== LOC100819162 – Delta(3)-Delta(2)-enoyl-CoA isomerase, Glycine max [I1M292] ==

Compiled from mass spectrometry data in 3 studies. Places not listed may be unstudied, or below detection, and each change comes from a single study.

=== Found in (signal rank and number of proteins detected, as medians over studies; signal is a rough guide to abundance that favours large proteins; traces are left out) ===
• leaf	#2100 of 7200 (1 study)
• root	#2200 of 5500 (1 study)
• alternative protein food	#2800 of 4300 (1 study)